# tRNA-specific 2-thiouridylase MnmA 1 (mnmA1) in Bacteroides thetaiotaomicron

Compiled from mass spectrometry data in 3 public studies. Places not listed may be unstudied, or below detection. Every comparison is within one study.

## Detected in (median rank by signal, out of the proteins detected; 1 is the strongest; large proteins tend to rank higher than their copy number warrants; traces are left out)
• cultured cells (Bacteroides thetaiotaomicron with Agathobacter rectalis)	rank 340 of 2000 (1 study)
• cultured cells	rank 340 of 2000 (3 studies, 330 to 860)

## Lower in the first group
• rokA (glucokinase) deletion vs wild type — whole cells of Bacteroides thetaiotaomicron VPI-5482 — 12x (n=5)
• rokA deletion in ppGpp0 background vs ppGpp0 alone — whole cells of Bacteroides thetaiotaomicron VPI-5482 — 5.5x (n=6)